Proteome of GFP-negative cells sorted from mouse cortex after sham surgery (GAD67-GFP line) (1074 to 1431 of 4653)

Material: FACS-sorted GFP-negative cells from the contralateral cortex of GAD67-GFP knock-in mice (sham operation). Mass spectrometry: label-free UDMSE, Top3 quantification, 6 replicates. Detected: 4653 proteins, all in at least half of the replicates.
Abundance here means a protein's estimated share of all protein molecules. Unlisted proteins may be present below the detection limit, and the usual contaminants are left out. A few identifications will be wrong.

{"gene": "Tasor", "amount (%)": 0.025, "seen in": "6/6"}
{"gene": "Ubap2l", "amount (%)": 0.025, "seen in": "6/6"}
{"gene": "Tpp1", "amount (%)": 0.025, "seen in": "6/6"}
{"gene": "Eif3i", "amount (%)": 0.025, "seen in": "6/6"}
{"gene": "Tmpo", "amount (%)": 0.025, "seen in": "6/6"}
{"gene": "Fkbp2", "amount (%)": 0.025, "seen in": "6/6"}
{"gene": "Mcm2", "amount (%)": 0.025, "seen in": "6/6"}
{"gene": "Dars1", "amount (%)": 0.025, "seen in": "6/6"}
{"gene": "Wrn", "amount (%)": 0.025, "seen in": "6/6"}
{"gene": "Pafah1b1", "amount (%)": 0.025, "seen in": "6/6"}
{"gene": "Pgam2", "amount (%)": 0.025, "seen in": "6/6"}
{"gene": "Fbn1", "amount (%)": 0.025, "seen in": "6/6"}
{"gene": "Scrib", "amount (%)": 0.025, "seen in": "6/6"}
{"gene": "Ndufa2", "amount (%)": 0.025, "seen in": "6/6"}
{"gene": "Cpsf6", "amount (%)": 0.025, "seen in": "6/6"}
{"gene": "Mypn", "amount (%)": 0.025, "seen in": "6/6"}
{"gene": "Cdc42bpb", "amount (%)": 0.025, "seen in": "6/6"}
{"gene": "Rbmx", "amount (%)": 0.025, "seen in": "6/6"}
{"gene": "C3", "amount (%)": 0.025, "seen in": "6/6"}
{"gene": "Pitpna", "amount (%)": 0.025, "seen in": "6/6"}
{"gene": "Adrm1", "amount (%)": 0.025, "seen in": "6/6"}
{"gene": "Mndal", "amount (%)": 0.025, "seen in": "6/6"}
{"gene": "Dgke", "amount (%)": 0.025, "seen in": "6/6"}
{"gene": "Prex1", "amount (%)": 0.025, "seen in": "6/6"}
{"gene": "Parp1", "amount (%)": 0.025, "seen in": "6/6"}
{"gene": "Chd1", "amount (%)": 0.025, "seen in": "6/6"}
{"gene": "Ccar2", "amount (%)": 0.025, "seen in": "6/6"}
{"gene": "Ush2A", "amount (%)": 0.025, "seen in": "6/6"}
{"gene": "Mtf2", "amount (%)": 0.025, "seen in": "6/6"}
{"gene": "Lrp1", "amount (%)": 0.025, "seen in": "6/6"}
{"gene": "Gtf2i", "amount (%)": 0.024, "seen in": "6/6"}
{"gene": "Ppp1r7", "amount (%)": 0.024, "seen in": "6/6"}
{"gene": "Cep350", "amount (%)": 0.024, "seen in": "6/6"}
{"gene": "Arpc1b", "amount (%)": 0.024, "seen in": "6/6"}
{"gene": "Tuba3a", "amount (%)": 0.024, "seen in": "6/6"}
{"gene": "Snrpa", "amount (%)": 0.024, "seen in": "6/6"}
{"gene": "Rnh1", "amount (%)": 0.024, "seen in": "6/6"}
{"gene": "Dbnl", "amount (%)": 0.024, "seen in": "6/6"}
{"gene": "Mki67", "amount (%)": 0.024, "seen in": "6/6"}
{"gene": "Ccar1", "amount (%)": 0.024, "seen in": "6/6"}
{"gene": "Lta4h", "amount (%)": 0.024, "seen in": "6/6"}
{"gene": "Maob", "amount (%)": 0.024, "seen in": "6/6"}
{"gene": "Cstb", "amount (%)": 0.024, "seen in": "6/6"}
{"gene": "Nup62", "amount (%)": 0.024, "seen in": "6/6"}
{"gene": "Cep170", "amount (%)": 0.024, "seen in": "6/6"}
{"gene": "Ank2", "amount (%)": 0.024, "seen in": "6/6"}
{"gene": "Huwe1", "amount (%)": 0.024, "seen in": "6/6"}
{"gene": "Rev3l", "amount (%)": 0.024, "seen in": "6/6"}
{"gene": "Rpl27", "amount (%)": 0.024, "seen in": "6/6"}
{"gene": "Mpi", "amount (%)": 0.024, "seen in": "6/6"}
{"gene": "Twf2", "amount (%)": 0.024, "seen in": "6/6"}
{"gene": "Snrnp40", "amount (%)": 0.024, "seen in": "6/6"}
{"gene": "Mthfd1", "amount (%)": 0.024, "seen in": "6/6"}
{"gene": "Fermt2", "amount (%)": 0.024, "seen in": "6/6"}
{"gene": "Anxa4", "amount (%)": 0.024, "seen in": "6/6"}
{"gene": "Acsl5", "amount (%)": 0.024, "seen in": "6/6"}
{"gene": "Mybbp1a", "amount (%)": 0.024, "seen in": "6/6"}
{"gene": "Tlr1", "amount (%)": 0.024, "seen in": "6/6"}
{"gene": "Sf3a2", "amount (%)": 0.024, "seen in": "6/6"}
{"gene": "Dnajc8", "amount (%)": 0.024, "seen in": "6/6"}
{"gene": "Hk1", "amount (%)": 0.024, "seen in": "6/6"}
{"gene": "Tut4", "amount (%)": 0.024, "seen in": "6/6"}
{"gene": "Chmp4b", "amount (%)": 0.024, "seen in": "6/6"}
{"gene": "Bdp1", "amount (%)": 0.024, "seen in": "6/6"}
{"gene": "Arl6ip5", "amount (%)": 0.024, "seen in": "6/6"}
{"gene": "Spock2", "amount (%)": 0.024, "seen in": "6/6"}
{"gene": "Cct6a", "amount (%)": 0.024, "seen in": "6/6"}
{"gene": "Hmgcs2", "amount (%)": 0.024, "seen in": "6/6"}
{"gene": "Smchd1", "amount (%)": 0.024, "seen in": "6/6"}
{"gene": "Lsp1", "amount (%)": 0.024, "seen in": "6/6"}
{"gene": "Rere", "amount (%)": 0.024, "seen in": "5/6"}
{"gene": "Skic8", "amount (%)": 0.024, "seen in": "6/6"}
{"gene": "Znf207", "amount (%)": 0.024, "seen in": "6/6"}
{"gene": "Etfdh", "amount (%)": 0.024, "seen in": "6/6"}
{"gene": "Zc3h11a", "amount (%)": 0.023, "seen in": "6/6"}
{"gene": "Emc1", "amount (%)": 0.023, "seen in": "6/6"}
{"gene": "Ddx46", "amount (%)": 0.023, "seen in": "6/6"}
{"gene": "Apip", "amount (%)": 0.023, "seen in": "6/6"}
{"gene": "Krt20", "amount (%)": 0.023, "seen in": "6/6"}
{"gene": "Rgs9", "amount (%)": 0.023, "seen in": "6/6"}
{"gene": "U2af2", "amount (%)": 0.023, "seen in": "6/6"}
{"gene": "Crocc", "amount (%)": 0.023, "seen in": "6/6"}
{"gene": "Morf4l1", "amount (%)": 0.023, "seen in": "6/6"}
{"gene": "Aqp4", "amount (%)": 0.023, "seen in": "6/6"}
{"gene": "Cds2", "amount (%)": 0.023, "seen in": "6/6"}
{"gene": "Lonp1", "amount (%)": 0.023, "seen in": "6/6"}
{"gene": "Pwp2", "amount (%)": 0.023, "seen in": "5/6"}
{"gene": "Kpna6", "amount (%)": 0.023, "seen in": "5/6"}
{"gene": "Cttn", "amount (%)": 0.023, "seen in": "6/6"}
{"gene": "Hdac2", "amount (%)": 0.023, "seen in": "6/6"}
{"gene": "Npepps", "amount (%)": 0.023, "seen in": "6/6"}
{"gene": "Tm9sf3", "amount (%)": 0.023, "seen in": "6/6"}
{"gene": "Hk2", "amount (%)": 0.023, "seen in": "6/6"}
{"gene": "Arpc5", "amount (%)": 0.023, "seen in": "6/6"}
{"gene": "Esf1", "amount (%)": 0.023, "seen in": "6/6"}
{"gene": "Zfyve26", "amount (%)": 0.023, "seen in": "6/6"}
{"gene": "Polq", "amount (%)": 0.023, "seen in": "6/6"}
{"gene": "P2ry12", "amount (%)": 0.023, "seen in": "6/6"}
{"gene": "Akr1a1", "amount (%)": 0.023, "seen in": "6/6"}
{"gene": "C1qb", "amount (%)": 0.023, "seen in": "6/6"}
{"gene": "Csnk2b", "amount (%)": 0.023, "seen in": "6/6"}
{"gene": "Naga", "amount (%)": 0.023, "seen in": "6/6"}
{"gene": "Cep162", "amount (%)": 0.023, "seen in": "6/6"}
{"gene": "Atrx", "amount (%)": 0.023, "seen in": "6/6"}
{"gene": "Map1a", "amount (%)": 0.023, "seen in": "6/6"}
{"gene": "Rufy2", "amount (%)": 0.023, "seen in": "6/6"}
{"gene": "Gria3", "amount (%)": 0.023, "seen in": "5/6"}
{"gene": "Psmc6", "amount (%)": 0.023, "seen in": "6/6"}
{"gene": "Ddx19a", "amount (%)": 0.023, "seen in": "6/6"}
{"gene": "Ppp1ca", "amount (%)": 0.023, "seen in": "6/6"}
{"gene": "Nktr", "amount (%)": 0.023, "seen in": "6/6"}
{"gene": "Atad3a", "amount (%)": 0.023, "seen in": "6/6"}
{"gene": "Nup98", "amount (%)": 0.023, "seen in": "6/6"}
{"gene": "Prpf40a", "amount (%)": 0.023, "seen in": "6/6"}
{"gene": "Rufy1", "amount (%)": 0.023, "seen in": "6/6"}
{"gene": "Lrpprc", "amount (%)": 0.023, "seen in": "6/6"}
{"gene": "Triobp", "amount (%)": 0.023, "seen in": "6/6"}
{"gene": "Fasn", "amount (%)": 0.023, "seen in": "6/6"}
{"gene": "Ngp", "amount (%)": 0.022, "seen in": "6/6"}
{"gene": "Atp6v0d1", "amount (%)": 0.022, "seen in": "6/6"}
{"gene": "Hsd17b12", "amount (%)": 0.022, "seen in": "6/6"}
{"gene": "Des", "amount (%)": 0.022, "seen in": "6/6"}
{"gene": "Gpm6a", "amount (%)": 0.022, "seen in": "6/6"}
{"gene": "Snx1", "amount (%)": 0.022, "seen in": "6/6"}
{"gene": "Psma3", "amount (%)": 0.022, "seen in": "6/6"}
{"gene": "Hmox2", "amount (%)": 0.022, "seen in": "6/6"}
{"gene": "Eml1", "amount (%)": 0.022, "seen in": "6/6"}
{"gene": "Aifm1", "amount (%)": 0.022, "seen in": "6/6"}
{"gene": "Pcnp", "amount (%)": 0.022, "seen in": "6/6"}
{"gene": "Tenm1", "amount (%)": 0.022, "seen in": "6/6"}
{"gene": "Bag1", "amount (%)": 0.022, "seen in": "6/6"}
{"gene": "Aox2", "amount (%)": 0.022, "seen in": "6/6"}
{"gene": "Sms", "amount (%)": 0.022, "seen in": "6/6"}
{"gene": "Tex35", "amount (%)": 0.022, "seen in": "6/6"}
{"gene": "Mtrex", "amount (%)": 0.022, "seen in": "6/6"}
{"gene": "Rpl24", "amount (%)": 0.022, "seen in": "6/6"}
{"gene": "Fkbp3", "amount (%)": 0.022, "seen in": "6/6"}
{"gene": "Letm1", "amount (%)": 0.022, "seen in": "6/6"}
{"gene": "Dnah17", "amount (%)": 0.022, "seen in": "6/6"}
{"gene": "Tbca", "amount (%)": 0.022, "seen in": "6/6"}
{"gene": "Ryr3", "amount (%)": 0.022, "seen in": "6/6"}
{"gene": "Anxa11", "amount (%)": 0.022, "seen in": "6/6"}
{"gene": "Pdap1", "amount (%)": 0.022, "seen in": "6/6"}
{"gene": "Psmd9", "amount (%)": 0.022, "seen in": "6/6"}
{"gene": "Ccdc39", "amount (%)": 0.022, "seen in": "6/6"}
{"gene": "Top1", "amount (%)": 0.022, "seen in": "6/6"}
{"gene": "Cadps2", "amount (%)": 0.022, "seen in": "6/6"}
{"gene": "Cyp4f14", "amount (%)": 0.022, "seen in": "6/6"}
{"gene": "Msi2", "amount (%)": 0.022, "seen in": "6/6"}
{"gene": "Anxa7", "amount (%)": 0.022, "seen in": "6/6"}
{"gene": "Ncoa5", "amount (%)": 0.022, "seen in": "6/6"}
{"gene": "Rap1a", "amount (%)": 0.022, "seen in": "6/6"}
{"gene": "Adamts13", "amount (%)": 0.022, "seen in": "6/6"}
{"gene": "Rictor", "amount (%)": 0.022, "seen in": "6/6"}
{"gene": "Ptbp2", "amount (%)": 0.022, "seen in": "6/6"}
{"gene": "Fam210b", "amount (%)": 0.022, "seen in": "6/6"}
{"gene": "Tdrd6", "amount (%)": 0.022, "seen in": "6/6"}
{"gene": "Ppp1r12a", "amount (%)": 0.022, "seen in": "6/6"}
{"gene": "Specc1", "amount (%)": 0.022, "seen in": "6/6"}
{"gene": "Upf1", "amount (%)": 0.022, "seen in": "6/6"}
{"gene": "Ndufb4", "amount (%)": 0.022, "seen in": "6/6"}
{"gene": "Stt3a", "amount (%)": 0.022, "seen in": "6/6"}
{"gene": "Acsl6", "amount (%)": 0.022, "seen in": "6/6"}
{"gene": "Psmd2", "amount (%)": 0.022, "seen in": "6/6"}
{"gene": "Coro1c", "amount (%)": 0.022, "seen in": "6/6"}
{"gene": "Txndc5", "amount (%)": 0.022, "seen in": "6/6"}
{"gene": "Iars1", "amount (%)": 0.022, "seen in": "6/6"}
{"gene": "Ros1", "amount (%)": 0.022, "seen in": "6/6"}
{"gene": "Stt3b", "amount (%)": 0.022, "seen in": "6/6"}
{"gene": "Fau", "amount (%)": 0.022, "seen in": "6/6"}
{"gene": "Rps7", "amount (%)": 0.022, "seen in": "6/6"}
{"gene": "Ahcyl2", "amount (%)": 0.021, "seen in": "6/6"}
{"gene": "Kiaa1210", "amount (%)": 0.021, "seen in": "6/6"}
{"gene": "Gfap", "amount (%)": 0.021, "seen in": "6/6"}
{"gene": "Lsm8", "amount (%)": 0.021, "seen in": "6/6"}
{"gene": "Rnasel", "amount (%)": 0.021, "seen in": "4/6"}
{"gene": "Tpd52l2", "amount (%)": 0.021, "seen in": "6/6"}
{"gene": "Sfxn3", "amount (%)": 0.021, "seen in": "6/6"}
{"gene": "Tbxas1", "amount (%)": 0.021, "seen in": "6/6"}
{"gene": "Npl", "amount (%)": 0.021, "seen in": "6/6"}
{"gene": "Sting1", "amount (%)": 0.021, "seen in": "6/6"}
{"gene": "Ctsh", "amount (%)": 0.021, "seen in": "6/6"}
{"gene": "Ndufa5", "amount (%)": 0.021, "seen in": "6/6"}
{"gene": "Afdn", "amount (%)": 0.021, "seen in": "6/6"}
{"gene": "Cntln", "amount (%)": 0.021, "seen in": "6/6"}
{"gene": "Atp6v1d", "amount (%)": 0.021, "seen in": "6/6"}
{"gene": "Psmd12", "amount (%)": 0.021, "seen in": "6/6"}
{"gene": "Uchl3", "amount (%)": 0.021, "seen in": "6/6"}
{"gene": "Psmd11", "amount (%)": 0.021, "seen in": "6/6"}
{"gene": "Psmb1", "amount (%)": 0.021, "seen in": "6/6"}
{"gene": "Papss1", "amount (%)": 0.021, "seen in": "6/6"}
{"gene": "Cdc37", "amount (%)": 0.021, "seen in": "6/6"}
{"gene": "Eif1a", "amount (%)": 0.021, "seen in": "6/6"}
{"gene": "RTRAF", "amount (%)": 0.021, "seen in": "6/6"}
{"gene": "Elob", "amount (%)": 0.021, "seen in": "6/6"}
{"gene": "Dpp3", "amount (%)": 0.021, "seen in": "6/6"}
{"gene": "Cyfip1", "amount (%)": 0.021, "seen in": "6/6"}
{"gene": "Capns1", "amount (%)": 0.021, "seen in": "6/6"}
{"gene": "Ap2a1", "amount (%)": 0.021, "seen in": "6/6"}
{"gene": "Top2b", "amount (%)": 0.021, "seen in": "6/6"}
{"gene": "Ndufb7", "amount (%)": 0.021, "seen in": "6/6"}
{"gene": "Brca2", "amount (%)": 0.021, "seen in": "6/6"}
{"gene": "Rad21", "amount (%)": 0.021, "seen in": "6/6"}
{"gene": "Sec31a", "amount (%)": 0.021, "seen in": "6/6"}
{"gene": "Gal3st1", "amount (%)": 0.021, "seen in": "6/6"}
{"gene": "Atp1b1", "amount (%)": 0.021, "seen in": "6/6"}
{"gene": "Cops8", "amount (%)": 0.021, "seen in": "6/6"}
{"gene": "Mtor", "amount (%)": 0.021, "seen in": "6/6"}
{"gene": "Stxbp2", "amount (%)": 0.021, "seen in": "6/6"}
{"gene": "Napb", "amount (%)": 0.021, "seen in": "6/6"}
{"gene": "Slc6a1", "amount (%)": 0.021, "seen in": "6/6"}
{"gene": "Vps53", "amount (%)": 0.021, "seen in": "6/6"}
{"gene": "Pfkp", "amount (%)": 0.021, "seen in": "6/6"}
{"gene": "Slc27a1", "amount (%)": 0.021, "seen in": "6/6"}
{"gene": "Ints12", "amount (%)": 0.021, "seen in": "6/6"}
{"gene": "Fermt3", "amount (%)": 0.021, "seen in": "6/6"}
{"gene": "Bcas1", "amount (%)": 0.021, "seen in": "6/6"}
{"gene": "Sspo", "amount (%)": 0.021, "seen in": "6/6"}
{"gene": "Ube2n", "amount (%)": 0.021, "seen in": "6/6"}
{"gene": "S100b", "amount (%)": 0.021, "seen in": "6/6"}
{"gene": "Nin", "amount (%)": 0.021, "seen in": "6/6"}
{"gene": "Fat4", "amount (%)": 0.021, "seen in": "6/6"}
{"gene": "Chd4", "amount (%)": 0.021, "seen in": "6/6"}
{"gene": "Alpk3", "amount (%)": 0.021, "seen in": "6/6"}
{"gene": "Lman2", "amount (%)": 0.021, "seen in": "6/6"}
{"gene": "Recql5", "amount (%)": 0.021, "seen in": "6/6"}
{"gene": "Psmc4", "amount (%)": 0.021, "seen in": "6/6"}
{"gene": "Atp8b1", "amount (%)": 0.021, "seen in": "6/6"}
{"gene": "Cpox", "amount (%)": 0.021, "seen in": "6/6"}
{"gene": "Atp6v1g1", "amount (%)": 0.021, "seen in": "6/6"}
{"gene": "Mtco2", "amount (%)": 0.021, "seen in": "6/6"}
{"gene": "Abcb1a", "amount (%)": 0.02, "seen in": "6/6"}
{"gene": "Itpr2", "amount (%)": 0.02, "seen in": "6/6"}
{"gene": "Kmt2a", "amount (%)": 0.02, "seen in": "6/6"}
{"gene": "Mat2a", "amount (%)": 0.02, "seen in": "6/6"}
{"gene": "Blvrb", "amount (%)": 0.02, "seen in": "6/6"}
{"gene": "Ift172", "amount (%)": 0.02, "seen in": "6/6"}
{"gene": "Add3", "amount (%)": 0.02, "seen in": "6/6"}
{"gene": "Fer1l4", "amount (%)": 0.02, "seen in": "6/6"}
{"gene": "Atp1a1", "amount (%)": 0.02, "seen in": "6/6"}
{"gene": "Pcca", "amount (%)": 0.02, "seen in": "6/6"}
{"gene": "Cacybp", "amount (%)": 0.02, "seen in": "6/6"}
{"gene": "Cdv3", "amount (%)": 0.02, "seen in": "6/6"}
{"gene": "Adk", "amount (%)": 0.02, "seen in": "6/6"}
{"gene": "Caprin1", "amount (%)": 0.02, "seen in": "6/6"}
{"gene": "Ptgr3", "amount (%)": 0.02, "seen in": "6/6"}
{"gene": "Slc25a11", "amount (%)": 0.02, "seen in": "6/6"}
{"gene": "Pccb", "amount (%)": 0.02, "seen in": "6/6"}
{"gene": "Nefh", "amount (%)": 0.02, "seen in": "6/6"}
{"gene": "Bltp1", "amount (%)": 0.02, "seen in": "6/6"}
{"gene": "Dicer1", "amount (%)": 0.02, "seen in": "6/6"}
{"gene": "Ifi204", "amount (%)": 0.02, "seen in": "6/6"}
{"gene": "Lgals9", "amount (%)": 0.02, "seen in": "6/6"}
{"gene": "Rpl37a", "amount (%)": 0.02, "seen in": "6/6"}
{"gene": "Cyp2c39", "amount (%)": 0.02, "seen in": "6/6"}
{"gene": "Ssr1", "amount (%)": 0.02, "seen in": "6/6"}
{"gene": "Pick1", "amount (%)": 0.02, "seen in": "6/6"}
{"gene": "Txnrd2", "amount (%)": 0.02, "seen in": "6/6"}
{"gene": "Dhrs1", "amount (%)": 0.02, "seen in": "6/6"}
{"gene": "Katnip", "amount (%)": 0.02, "seen in": "6/6"}
{"gene": "Sart3", "amount (%)": 0.02, "seen in": "5/6"}
{"gene": "Fat2", "amount (%)": 0.02, "seen in": "6/6"}
{"gene": "Cdc5l", "amount (%)": 0.02, "seen in": "6/6"}
{"gene": "Atr", "amount (%)": 0.02, "seen in": "6/6"}
{"gene": "Gsdmd", "amount (%)": 0.02, "seen in": "6/6"}
{"gene": "Ndufa10", "amount (%)": 0.02, "seen in": "6/6"}
{"gene": "Psmd1", "amount (%)": 0.02, "seen in": "6/6"}
{"gene": "Maoa", "amount (%)": 0.02, "seen in": "6/6"}
{"gene": "Glrx3", "amount (%)": 0.02, "seen in": "6/6"}
{"gene": "Atp1a3", "amount (%)": 0.02, "seen in": "6/6"}
{"gene": "Cend1", "amount (%)": 0.02, "seen in": "6/6"}
{"gene": "Xpnpep1", "amount (%)": 0.02, "seen in": "6/6"}
{"gene": "Spcs2", "amount (%)": 0.02, "seen in": "6/6"}
{"gene": "Tln2", "amount (%)": 0.02, "seen in": "6/6"}
{"gene": "Ado", "amount (%)": 0.02, "seen in": "6/6"}
{"gene": "Usp24", "amount (%)": 0.02, "seen in": "6/6"}
{"gene": "Lamc3", "amount (%)": 0.02, "seen in": "6/6"}
{"gene": "Ugp2", "amount (%)": 0.02, "seen in": "6/6"}
{"gene": "Sh3glb1", "amount (%)": 0.02, "seen in": "6/6"}
{"gene": "Hsdl2", "amount (%)": 0.02, "seen in": "6/6"}
{"gene": "Lsm4", "amount (%)": 0.02, "seen in": "6/6"}
{"gene": "Tpd52", "amount (%)": 0.02, "seen in": "6/6"}
{"gene": "Sgpl1", "amount (%)": 0.02, "seen in": "6/6"}
{"gene": "Ehd4", "amount (%)": 0.02, "seen in": "6/6"}
{"gene": "Trpc5", "amount (%)": 0.02, "seen in": "6/6"}
{"gene": "Prrc2c", "amount (%)": 0.02, "seen in": "6/6"}
{"gene": "Smc2", "amount (%)": 0.02, "seen in": "6/6"}
{"gene": "Tiam2", "amount (%)": 0.02, "seen in": "6/6"}
{"gene": "Cstf3", "amount (%)": 0.02, "seen in": "6/6"}
{"gene": "Hcls1", "amount (%)": 0.02, "seen in": "6/6"}
{"gene": "Eppk1", "amount (%)": 0.02, "seen in": "6/6"}
{"gene": "Gphn", "amount (%)": 0.02, "seen in": "6/6"}
{"gene": "Ctnna1", "amount (%)": 0.02, "seen in": "6/6"}
{"gene": "Ccdc47", "amount (%)": 0.02, "seen in": "6/6"}
{"gene": "Nup93", "amount (%)": 0.02, "seen in": "6/6"}
{"gene": "Rbm28", "amount (%)": 0.02, "seen in": "6/6"}
{"gene": "Spag9", "amount (%)": 0.02, "seen in": "6/6"}
{"gene": "Ryr1", "amount (%)": 0.02, "seen in": "6/6"}
{"gene": "Kctd16", "amount (%)": 0.02, "seen in": "6/6"}
{"gene": "Lrrc59", "amount (%)": 0.02, "seen in": "6/6"}
{"gene": "Itsn2", "amount (%)": 0.019, "seen in": "6/6"}
{"gene": "Scfd1", "amount (%)": 0.019, "seen in": "6/6"}
{"gene": "Wdr72", "amount (%)": 0.019, "seen in": "6/6"}
{"gene": "Smarcb1", "amount (%)": 0.019, "seen in": "6/6"}
{"gene": "Ankrd24", "amount (%)": 0.019, "seen in": "6/6"}
{"gene": "Atp6v1e1", "amount (%)": 0.019, "seen in": "6/6"}
{"gene": "Ybx3", "amount (%)": 0.019, "seen in": "6/6"}
{"gene": "Fen1", "amount (%)": 0.019, "seen in": "6/6"}
{"gene": "Acaa1a", "amount (%)": 0.019, "seen in": "6/6"}
{"gene": "Msh6", "amount (%)": 0.019, "seen in": "6/6"}
{"gene": "Akap13", "amount (%)": 0.019, "seen in": "6/6"}
{"gene": "Npr1", "amount (%)": 0.019, "seen in": "6/6"}
{"gene": "Add1", "amount (%)": 0.019, "seen in": "6/6"}
{"gene": "Aldh3a2", "amount (%)": 0.019, "seen in": "6/6"}
{"gene": "Lama2", "amount (%)": 0.019, "seen in": "6/6"}
{"gene": "Blmh", "amount (%)": 0.019, "seen in": "6/6"}
{"gene": "Vat1", "amount (%)": 0.019, "seen in": "6/6"}
{"gene": "Cbr1", "amount (%)": 0.019, "seen in": "6/6"}
{"gene": "Appl2", "amount (%)": 0.019, "seen in": "6/6"}
{"gene": "Trio", "amount (%)": 0.019, "seen in": "6/6"}
{"gene": "Grb2", "amount (%)": 0.019, "seen in": "6/6"}
{"gene": "Cdk11b", "amount (%)": 0.019, "seen in": "6/6"}
{"gene": "Eci2", "amount (%)": 0.019, "seen in": "6/6"}
{"gene": "Arf4", "amount (%)": 0.019, "seen in": "6/6"}
{"gene": "Farsa", "amount (%)": 0.019, "seen in": "6/6"}
{"gene": "Psmc1", "amount (%)": 0.019, "seen in": "6/6"}
{"gene": "Nudc", "amount (%)": 0.019, "seen in": "6/6"}
{"gene": "Clta", "amount (%)": 0.019, "seen in": "6/6"}
{"gene": "Tmed5", "amount (%)": 0.019, "seen in": "6/6"}
{"gene": "Galnt2", "amount (%)": 0.019, "seen in": "6/6"}
{"gene": "Arpc4", "amount (%)": 0.019, "seen in": "6/6"}
{"gene": "Dmxl1", "amount (%)": 0.019, "seen in": "6/6"}
{"gene": "Filip1", "amount (%)": 0.019, "seen in": "6/6"}
{"gene": "Dync1li2", "amount (%)": 0.019, "seen in": "6/6"}
{"gene": "Vps29", "amount (%)": 0.019, "seen in": "6/6"}
{"gene": "Itga6", "amount (%)": 0.019, "seen in": "6/6"}
{"gene": "Man2b1", "amount (%)": 0.019, "seen in": "6/6"}
{"gene": "Erc2", "amount (%)": 0.019, "seen in": "6/6"}
{"gene": "Dnaja3", "amount (%)": 0.019, "seen in": "6/6"}
{"gene": "Acad9", "amount (%)": 0.019, "seen in": "6/6"}
{"gene": "Ckmt1", "amount (%)": 0.019, "seen in": "6/6"}
{"gene": "Ola1", "amount (%)": 0.019, "seen in": "6/6"}
{"gene": "Irf2bp1", "amount (%)": 0.019, "seen in": "6/6"}
{"gene": "Tnpo1", "amount (%)": 0.019, "seen in": "6/6"}
{"gene": "Fmr1", "amount (%)": 0.019, "seen in": "6/6"}
{"gene": "Rnpep", "amount (%)": 0.019, "seen in": "6/6"}
{"gene": "Uggt1", "amount (%)": 0.019, "seen in": "6/6"}
{"gene": "Mapt", "amount (%)": 0.019, "seen in": "6/6"}
{"gene": "Slc25a23", "amount (%)": 0.019, "seen in": "6/6"}
{"gene": "Arhgap21", "amount (%)": 0.019, "seen in": "6/6"}
{"gene": "Trip12", "amount (%)": 0.019, "seen in": "6/6"}
{"gene": "Arl8a", "amount (%)": 0.019, "seen in": "6/6"}
{"gene": "Cpt1a", "amount (%)": 0.019, "seen in": "6/6"}
{"gene": "Tbc1d31", "amount (%)": 0.019, "seen in": "6/6"}
{"gene": "Tomm22", "amount (%)": 0.019, "seen in": "6/6"}
{"gene": "Ruvbl1", "amount (%)": 0.019, "seen in": "6/6"}
{"gene": "Gorasp2", "amount (%)": 0.019, "seen in": "6/6"}
{"gene": "Trim24", "amount (%)": 0.018, "seen in": "6/6"}